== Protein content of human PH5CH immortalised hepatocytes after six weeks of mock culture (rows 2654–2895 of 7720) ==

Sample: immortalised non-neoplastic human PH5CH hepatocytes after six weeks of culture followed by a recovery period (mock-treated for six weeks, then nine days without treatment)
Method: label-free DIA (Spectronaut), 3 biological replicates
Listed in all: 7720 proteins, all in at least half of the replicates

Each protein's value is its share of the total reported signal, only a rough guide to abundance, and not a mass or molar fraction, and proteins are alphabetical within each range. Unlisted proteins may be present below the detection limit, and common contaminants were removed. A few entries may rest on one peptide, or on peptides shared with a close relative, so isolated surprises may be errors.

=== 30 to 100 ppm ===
AACS
ALKBH5
AMFR
ATXN7L3B
AURKA
BAIAP2
BRD2
CBS
CERS2
CHAF1A
CHKA
CHML
CHMP1B
CNBP
CPD
CUL4A
DIMT1
DNAJB12
DNMBP
DOHH
ELP5
EPS15
ERC1
EXOC2
EXOSC8
FAM50A
FILIP1L
FMN2
FNBP1
FNBP4
GCFC2
GGPS1
GTF2A1
HELLS
HSD17B12
HSF1
ILVBL
IMP4
INTS5
LAMTOR4
LGALS3
M6PR
MACROH2A2
MICOS13
MMUT
MON2
MPG
MRM3
MRPL4
MRPL53
MRPS11
MTOR
MTPAP
NDUFB5
NDUFS7
NIPA1
NOSIP
NRBP1
NSUN4
NUMBL
NUP188
NUSAP1
OSBP
PAXX
PCBP3
PDHX
PIK3C3
PITHD1
PLCH1
PLXNB2
PPP1R13L
PPP6R3
PRMT3
PYCR3
RAB5B
RBM42
RGS19
RP2
RRAS2
SLIT1
SNX5
SRCAP
STAM2
STARD7
STX5
SUCLG1
SUGP2
TACC2
TBL1XR1
TBL3
TCF25
TEX10
TFB1M
TMEM256
TMEM70
TNFRSF10B
TOMM22
TOMM6
TRMT61A
TSC2
TUSC2
U2AF1
UBE4B
UVRAG
VPS18
VPS25
WFS1
ZCCHC8
ZFPL1
ZNF598

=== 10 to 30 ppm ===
AARSD1
ACTR10
ADA
AFG2B
AHCYL2
ASRGL1
ATL2
ATPAF1
AUH
AUP1
BABAM1
BAX
BCAS2
BRAT1
CCZ1B/CCZ1
CDC23
CFAP47
CHAF1B
CHEK1
CLIP1
CMC1
COX15
CPA4
DCDC2
DDX51
DECR2
DNAJC13
DPH2
ECHDC1
EFL1
EIF1
FAHD1
FECH
FGD4
FNDC3B
FOXK2
GGA3
GIT1
GKAP1
GMDS
GOLT1B
GPN1
GTF2A2
HMGN3
HSD17B11
IGF2
IGFBP2
INSL6
IVNS1ABP
LARP7
LARS2
LEMD3
LUM
MAFF
MAP1S
MAP7D2
METTL16
MRPL2
MRPL37
NAA25
NDC80
NDUFS5
NF2
NOC3L
NOP14
NUDCD3
NUDT3
OTULIN
P3H2
PACS1
PAK4
PBXIP1
PCYT2
PDCD4
PIK3R4
POGLUT1
POLG2
POLR1A
POLR1G
POLR3A
PPIL4
PVR
PWP2
QRICH1
RAB34
RAP2C
RBM26
RBM3
RBPJ
RBPMS
RCOR3
RGS10
RNF2
RNF25
RPRD2
RPS19BP1
RWDD4
SCLY
SEC24B
SETD7
SHPK
SLC25A33
SLC30A1
SLC39A10
SLC7A1
SMPD4
SMURF1
SPAG7
STAG2
STK25
SUPV3L1
TAF7
TGFBI
THG1L
TMEM11
TPCN1
TRIR
TRMT5
TRMT6
TSPAN3
TTC27
TTC5
TTI1
UBA3
UBFD1
USP47
UTP25
VAMP8
WASHC5
YTHDC1
YTHDF1
ZNF622